# Putative desiccation-related protein LEA14 (LOC100274480), Zea mays [B4G1C1]

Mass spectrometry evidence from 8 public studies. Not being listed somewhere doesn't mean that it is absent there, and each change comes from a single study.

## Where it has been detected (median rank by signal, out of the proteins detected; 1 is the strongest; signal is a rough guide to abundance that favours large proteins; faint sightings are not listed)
- leaf (Zea mays with Bipolaris maydis); rank 240 of 680 (1 study)
- root (Zea mays with Herbaspirillum seropedicae); rank 360 of 1000 (1 study)
- root; rank 450 of 1700 (4 studies, 260 to 820)
- leaf; rank 790 of 1500 (3 studies, 710 to 1000)

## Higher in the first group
- PEG osmotic stress vs control in tolerant line, in leaves of popcorn maize seedlings of the osmotic-tolerant inbred line 1824-2: 3.7× (n=3)
- PEG osmotic stress vs control in sensitive line, in leaves of popcorn maize seedlings of the osmotic-sensitive inbred line 1877-3: 4.8× (n=3)